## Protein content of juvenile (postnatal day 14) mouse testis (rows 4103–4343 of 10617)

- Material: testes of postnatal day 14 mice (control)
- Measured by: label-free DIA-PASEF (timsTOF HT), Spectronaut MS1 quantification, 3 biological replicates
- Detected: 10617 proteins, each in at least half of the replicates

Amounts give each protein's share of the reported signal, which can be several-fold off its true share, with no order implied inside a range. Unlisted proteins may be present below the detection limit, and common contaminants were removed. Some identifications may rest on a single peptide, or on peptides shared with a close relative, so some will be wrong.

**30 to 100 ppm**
- 2410002F23Rik RIKEN cDNA 2410002F23 gene [Q3TE80]
- Abcf1 ATP-binding cassette sub-family F member 1 [Q6P542]
- Abraxas2 BRISC complex subunit Abraxas 2 [Q3TCJ1]
- Adam10 Disintegrin and metalloproteinase domain-containing protein 10 [O35598]
- Agrn Agrin [M0QWP1]
- Ak1 Adenylate kinase isoenzyme 1 [Q9R0Y5]
- Anapc1 Anaphase-promoting complex subunit 1 [P53995]
- Ankfy1 Rabankyrin-5 [Q810B6]
- Ano1 Anoctamin [A0A0A0MQF2]
- Anpep Aminopeptidase N [P97449]
- Arfip1 Arfaptin-1 [G5E8V9]
- Arl14ep ARL14 effector protein [Q8BIX3]
- Arl2 ADP-ribosylation factor-like protein 2 [Q9D0J4]
- Armc1 Armadillo repeat-containing protein 1 [Q9D7A8]
- Atosa Atos homolog protein A [Q69ZK7]
- Atp8b2 Phospholipid-transporting ATPase ID [P98199]
- Atrn Attractin [Q9WU60]
- Bag5 BAG family molecular chaperone regulator 5 [Q8CI32]
- Baiap2 BAR/IMD domain-containing adapter protein 2 [Q8BKX1]
- Bcl2l13 Bcl-2-like protein 13 [P59017]
- Bid BH3-interacting domain death agonist [P70444]
- Brcc3 Lys-63-specific deubiquitinase BRCC36 [P46737]
- C8b Complement component C8 beta chain [Q8BH35]
- Camsap3 Calmodulin-regulated spectrin-associated protein 3 [Q80VC9]
- Cavin3 Caveolae-associated protein 3 [Q91VJ2]
- Ccdc158 Coiled-coil domain-containing protein 158 [Q8CDI6]
- Ccndbp1 Cyclin-D1-binding protein 1 [Q3TVC7]
- Ccnh Cyclin-H [Q61458]
- Ccp110 Centriolar coiled-coil protein of 110 kDa [Q7TSH4]
- Cdk12 Cyclin-dependent kinase 12 [Q14AX6]
- Cdk5rap1 Mitochondrial tRNA methylthiotransferase CDK5RAP1 [Q8BTW8]
- Cdkn1b Cyclin-dependent kinase inhibitor 1B [P46414]
- Cenpe Centromere-associated protein E [E9QKK1]
- Ces1 Liver carboxylesterase 1 [Q8VCC2]
- Chchd4 Mitochondrial intermembrane space import and assembly protein 40 [Q8VEA4]
- Cisd1 CDGSH iron-sulfur domain-containing protein 1 [Q91WS0]
- Ckap2 Cytoskeleton-associated protein 2 [Q3V1H1]
- Clec3b Tetranectin [P43025]
- Cnot11 CCR4-NOT transcription complex subunit 11 [Q9CWN7]
- Cnot6l CCR4-NOT transcription complex subunit 6-like [Q8VEG6]
- Cnot7 CCR4-NOT transcription complex subunit 7 [Q60809]
- Cnrip1 CB1 cannabinoid receptor-interacting protein 1 [Q5M8N0]
- Coa6 Cytochrome c oxidase assembly factor 6 homolog [Q8BGD8]
- Cog8 Conserved oligomeric Golgi complex subunit 8 [Q9JJA2]
- Commd8 COMM domain-containing protein 8 [Q9CZG3]
- Csad Cysteine sulfinic acid decarboxylase [Q9DBE0]
- Csnk1a1 Casein kinase I isoform alpha [Q8BK63]
- Ctcf Transcriptional repressor CTCF [Q61164]
- Dap3 Small ribosomal subunit protein mS29 [Q9ER88]
- Dbr1 Lariat debranching enzyme [Q923B1]
- Dcaf8 DDB1- and CUL4-associated factor 8 [Q8N7N5]
- Dhps Deoxyhypusine synthase [Q3TXU5]
- Diaph2 Protein diaphanous homolog 2 [O70566]
- Dnajc11 DnaJ homolog subfamily C member 11 [Q5U458]
- Dop1b Protein DOP1B [Q3UHQ6]
- Dtx1 E3 ubiquitin-protein ligase DTX1 [Q61010]
- Dusp9 Dual specificity protein phosphatase [Q7TNL7]
- Dxo Decapping and exoribonuclease protein [O70348]
- Dynll2 Dynein light chain 2, cytoplasmic [Q9D0M5]
- Ece1 Endothelin-converting enzyme 1 [Q4PZA2]
- Eef1akmt1 EEF1A lysine methyltransferase 1 [Q9CY45]
- Eif2ak2 Interferon-induced, double-stranded RNA-activated protein kinase [Q03963]
- Eln Elastin [P54320]
- Epdr1 Mammalian ependymin-related protein 1 [Q99M71]
- Etnk1 Ethanolamine kinase 1 [Q9D4V0]
- Fbn2 Fibrillin-2 [Q61555]
- Fbxl20 F-box/LRR-repeat protein 20 [Q9CZV8]
- Fcho2 F-BAR domain only protein 2 [Q3UQN2]
- Fcsk L-fucose kinase [Q7TMC8]
- Flii Protein flightless-1 homolog [Q9JJ28]
- Fndc3b Fibronectin type III domain-containing protein 3B [Q6NWW9]
- Focad Focadhesin [A2AKG8]
- Frmd6 FERM domain-containing protein 6 [Q8C0V9]
- Fuca1 Tissue alpha-L-fucosidase [Q99LJ1]
- Garnl3 GTPase-activating Rap/Ran-GAP domain-like protein 3 [Q3V0G7]
- Gcnt3 Beta-1,3-galactosyl-O-glycosyl-glycoprotein beta-1,6-N-acetylglucosaminyltransferase 3 [Q5JCT0]
- Gipc1 PDZ domain-containing protein GIPC1 [Q9Z0G0]
- Glcci1 Glucocorticoid-induced transcript 1 protein [Q8K3I9]
- Gmppb Mannose-1-phosphate guanylyltransferase catalytic subunit beta [Q8BTZ7]
- Gnl3 Guanine nucleotide-binding protein-like 3 [Q8CI11]
- Gpatch11 G patch domain-containing protein 11 [A0A0R4J215]
- Gpcpd1 Glycerophosphocholine phosphodiesterase GPCPD1 [Q8C0L9]
- Gpkow G-patch domain and KOW motifs-containing protein [Q56A08]
- Gprasp1 G-protein coupled receptor-associated sorting protein 1 [Q5U4C1]
- Gtf3c4 General transcription factor 3C polypeptide 4 [Q8BMQ2]
- H1f6 H1.6 linker histone, cluster member [I7HFT9]
- H2ax Histone H2AX [P27661]
- Helz Probable helicase with zinc finger domain [Q6DFV5]
- Herc4 Probable E3 ubiquitin-protein ligase HERC4 [Q6PAV2]
- Hirip3 HIRA-interacting protein 3 [Q8BLH7]
- Homer3 Homer protein homolog 3 [Q99JP6]
- Ift27 Intraflagellar transport protein 27 homolog [Q9D0P8]
- Igf2bp3 Insulin-like growth factor 2 mRNA-binding protein 3 [Q9CPN8]
- Igkv1-110 Immunoglobulin kappa variable 1-110 [A0A0B4J1I0]
- Il16 Pro-interleukin-16 [O54824]
- Inpp5a Inositol polyphosphate-5-phosphatase A [Q7TNC9]
- Itih1 Inter-alpha-trypsin inhibitor heavy chain H1 [Q61702]
- Itih5 Inter-alpha-trypsin inhibitor heavy chain H5 [Q8BJD1]
- Jund Transcription factor JunD [P15066]
- Kdm5a Lysine-specific demethylase 5A [Q3UXZ9]
- Khdc4 KH homology domain-containing protein 4 [Q3TCX3]
- Kif11 Kinesin-like protein KIF11 [Q6P9P6]
- Kif22 Kinesin-like protein KIF22 [Q3V300]
- Kif27 Kinesin-like protein KIF27 [Q7M6Z4]
- Kmt2d [histone H3]-lysine(4) N-methyltransferase [A0A0A0MQ73]
- Leng8 Leukocyte receptor cluster member 8 homolog [D3YWS8]
- Lifr Leukemia inhibitory factor receptor [P42703]
- Lpin3 Phosphatidate phosphatase LPIN3 [Q99PI4]
- Lrrc57 Leucine-rich repeat-containing protein 57 [Q9D1G5]
- Mark3 MAP/microtubule affinity-regulating kinase 3 [Q03141]
- Mdc1 Mediator of DNA damage checkpoint protein 1 [Q5PSV9]
- Mei4 Meiosis-specific protein MEI4 [A0A087WP18]
- Mettl14 N(6)-adenosine-methyltransferase non-catalytic subunit METTL14 [Q3UIK4]
- Mgst3 Glutathione S-transferase 3, mitochondrial [Q9CPU4]
- Mphosph6 M-phase phosphoprotein 6 [Q9D1Q1]
- Mrpl23 Large ribosomal subunit protein uL23m [O35972]
- Mrps23 Small ribosomal subunit protein mS23 [Q8VE22]
- Mrps25 Small ribosomal subunit protein mS25 [Q9D125]
- Mrps26 Small ribosomal subunit protein mS26 [Q80ZS3]
- Mrps9 Small ribosomal subunit protein uS9m [Q9D7N3]
- Mvb12b Multivesicular body subunit 12B [Q6KAU4]
- Mybbp1a Myb-binding protein 1A [Q7TPV4]
- Myo1c Unconventional myosin-Ic [Q9WTI7]
- Myo1d Unconventional myosin-Id [Q5SYD0]
- N4bp1 NEDD4-binding protein 1 [Q6A037]
- Naa30 N-alpha-acetyltransferase 30 [Q8CES0]
- Nav1 Neuron navigator 1 [Q8CH77]
- Ncaph2 Condensin-2 complex subunit H2 [Q8BSP2]
- Ndrg3 Protein NDRG3 [Q9QYF9]
- Ndufb10 NADH dehydrogenase [ubiquinone] 1 beta subcomplex subunit 10 [Q9DCS9]
- Ndufs6 NADH dehydrogenase [ubiquinone] iron-sulfur protein 6, mitochondrial [P52503]
- Ndufs8 NADH dehydrogenase [ubiquinone] iron-sulfur protein 8, mitochondrial [Q8K3J1]
- Nedd1 Protein NEDD1 [P33215]
- Nfatc3 Nuclear factor of activated T-cells c3 isoform IB-deltaXa [Q3UZ64]
- Nhsl2 NHS-like protein 2 [B1AXH1]
- Nlrp4c NACHT, LRR and PYD domains-containing protein 4C [Q3TKR3]
- Nme3 Nucleoside diphosphate kinase 3 [Q9WV85]
- Notch2 Neurogenic locus notch homolog protein 2 [O35516]
- Npepl1 Probable aminopeptidase NPEPL1 [Q6NSR8]
- Nubp2 Cytosolic Fe-S cluster assembly factor NUBP2 [Q9R061]
- Nudt3 Diphosphoinositol polyphosphate phosphohydrolase 1 [Q9JI46]
- Nxt2 NTF2-related export protein 2 [Q3UNA4]
- Ogfod2 2-oxoglutarate and iron-dependent oxygenase domain-containing protein 2 [Q9CQ04]
- Ogt UDP-N-acetylglucosamine--peptide N-acetylglucosaminyltransferase 110 kDa subunit [Q8CGY8]
- Otud6b Deubiquitinase OTUD6B [Q8K2H2]
- Palm3 Paralemmin-3 [A2TJV2]
- Parp10 Protein mono-ADP-ribosyltransferase PARP10 [Q8CIE4]
- Pbx3 Pre-B-cell leukemia transcription factor 3 [O35317]
- Pbxip1 Pre-B-cell leukemia transcription factor-interacting protein 1 [Q3TVI8]
- Pde1b Dual specificity calcium/calmodulin-dependent 3',5'-cyclic nucleotide phosphodiesterase 1B [Q01065]
- Peg3 Paternally-expressed gene 3 protein [Q3URU2]
- Peli1 E3 ubiquitin-protein ligase pellino homolog 1 [Q8C669]
- Phldb2 Pleckstrin homology-like domain family B member 2 [Q8K1N2]
- Pip4k2b Phosphatidylinositol 5-phosphate 4-kinase type-2 beta [Q80XI4]
- Plbd1 Phospholipase B-like 1 [Q8VCI0]
- Polr2f DNA-directed RNA polymerases I, II, and III subunit RPABC2 [P61219]
- Polr3c DNA-directed RNA polymerase III subunit RPC3 [Q9D483]
- Ppan Suppressor of SWI4 1 homolog [Q91YU8]
- Ppil2 RING-type E3 ubiquitin-protein ligase PPIL2 [Q9D787]
- Ppme1 Protein phosphatase methylesterase 1 [Q8BVQ5]
- Ppp1r9b Neurabin-2 [Q6R891]
- Ppp2r5d Serine/threonine-protein phosphatase 2A 56 kDa regulatory subunit [Q7TNL5]
- Prkci Protein kinase C iota type [Q62074]
- Prpf40a Pre-mRNA-processing factor 40 homolog A [Q9R1C7]
- Ptcd3 Small ribosomal subunit protein mS39 [Q14C51]
- Pten Phosphatidylinositol 3,4,5-trisphosphate 3-phosphatase and dual-specificity protein phosphatase PTEN [O08586]
- Pus10 tRNA pseudouridine synthase Pus10 [Q9D3U0]
- Pym1 Partner of Y14 and mago [Q8CHP5]
- Rab11a Ras-related protein Rab-11A [P62492]
- Rab11fip3 Rab11 family-interacting protein 3 [Q8CHD8]
- Rab3b Ras-related protein Rab-3B [Q9CZT8]
- Rab9a Ras-related protein Rab-9A [Q9R0M6]
- Rap2a Ras-related protein Rap-2a [Q80ZJ1]
- Rbm22 Pre-mRNA-splicing factor RBM22 [Q8BHS3]
- Rbm33 RNA-binding protein 33 [Q9CXK9]
- Rcor3 REST corepressor 3 [A0A0A6YXM5]
- Reep2 Receptor expression-enhancing protein 2 [Q8VCD6]
- Reps2 RalBP1-associated Eps domain-containing protein 2 [Q80XA6]
- Rnaseh2a Ribonuclease H2 subunit A [Q9CWY8]
- Rrm2 Ribonucleoside-diphosphate reductase subunit M2 [P11157]
- Rybp RING1 and YY1-binding protein [Q8CCI5]
- Sclt1 Sodium channel and clathrin linker 1 [G5E861]
- Septin6 Septin-6 [Q9R1T4]
- Serpinb6e Serine (or cysteine) peptidase inhibitor, clade B, member 6e [I7HJI3]
- Sgpl1 Sphingosine-1-phosphate lyase 1 [Q8R0X7]
- Shcbp1l Testicular spindle-associated protein SHCBP1L [Q3TTP0]
- Slc12a7 Solute carrier family 12 member 7 [Q9WVL3]
- Slc2a3 Solute carrier family 2, facilitated glucose transporter member 3 [P32037]
- Smpx Small muscular protein [Q9DC77]
- Snx13 Sorting nexin-13 [Q6PHS6]
- Sorbs2 Sorbin and SH3 domain-containing protein 2 [Q3UTJ2]
- Spc25 Kinetochore protein Spc25 [Q3UA16]
- Spg21 Maspardin [Q9CQC8]
- Spin1 Spindlin-1 [Q61142]
- Spock2 Testican-2 [Q9ER58]
- Stard5 StAR-related lipid transfer protein 5 [Q9EPQ7]
- Stmn2 Stathmin-2 [P55821]
- Stn1 CST complex subunit STN1 [Q8K2X3]
- Strada STE20-related kinase adapter protein alpha [Q3UUJ4]
- Sulf2 Extracellular sulfatase Sulf-2 [Q8CFG0]
- Syf2 Pre-mRNA-splicing factor SYF2 [Q9D198]
- Syk Tyrosine-protein kinase SYK [P48025]
- Tbl1x F-box-like/WD repeat-containing protein TBL1X [Q9QXE7]
- Tbl2 Transducin beta-like protein 2 [Q9R099]
- Tgfbi Transforming growth factor-beta-induced protein ig-h3 [P82198]
- Them4 Acyl-coenzyme A thioesterase THEM4 [Q3UUI3]
- Thoc1 THO complex subunit 1 [Q8R3N6]
- Tma16 Translation machinery-associated protein 16 [Q9CR02]
- Tnrc6a Trinucleotide repeat-containing gene 6A protein [Q3UHK8]
- Top3b DNA topoisomerase 3-beta-1 [Q9Z321]
- Tor1b Torsin-1B [Q9ER41]
- Tpbg Trophoblast glycoprotein [Q9Z0L0]
- Traf7 E3 ubiquitin-protein ligase TRAF7 [F8WJF7]
- Trappc11 Trafficking protein particle complex subunit 11 [B2RXC1]
- Trim47 E3 ubiquitin-protein ligase TRIM47 [Q8C0E3]
- Ttc7b Tetratricopeptide repeat protein 7B [E9Q6P5]
- Ttf2 Transcription termination factor 2 [Q5NC05]
- Txlng Gamma-taxilin [Q8BHN1]
- Txnip Thioredoxin-interacting protein [Q8BG60]
- Txnl4a Thioredoxin-like protein 4A [P83877]
- Ube2g2 Ubiquitin-conjugating enzyme E2 G2 [P60605]
- Ubtd1 Ubiquitin domain-containing protein 1 [Q91WB7]
- Uevld Ubiquitin-conjugating enzyme E2 variant 3 [Q3U1V6]
- Usp15 Ubiquitin carboxyl-terminal hydrolase 15 [Q8R5H1]
- Usp4 Ubiquitin carboxyl-terminal hydrolase 4 [P35123]
- Uxs1 UDP-glucuronic acid decarboxylase 1 [Q91XL3]
- Vps25 Vacuolar protein-sorting-associated protein 25 [Q9CQ80]
- Vps26c Vacuolar protein sorting-associated protein 26C [O35075]
- Vps33b Vacuolar protein sorting-associated protein 33B [P59016]
- Vps37a Vacuolar protein sorting-associated protein 37A [Q8CHS8]
- Vps53 Vacuolar protein sorting-associated protein 53 homolog [Q8CCB4]
- Wasf2 Actin-binding protein WASF2 [Q8BH43]
- Wdr26 WD repeat-containing protein 26 [A0A494BB75]
- Wdr33 pre-mRNA 3' end processing protein WDR33 [Q8K4P0]
- Wdr4 tRNA (guanine-N(7)-)-methyltransferase non-catalytic subunit WDR4 [Q9EP82]
- Xrcc4 DNA repair protein XRCC4 [Q924T3]
- Yes1 Tyrosine-protein kinase Yes [Q04736]
- Zfc3h1 Zinc finger, C3H1-type-containing [B2RT41]
- Zfhx3 Zinc finger homeobox protein 3 [Q61329]
- Zmat1 Zinc finger matrin-type protein 1 [G5E8E4]
- Znhit6 Box C/D snoRNA protein 1 [Q3UFB2]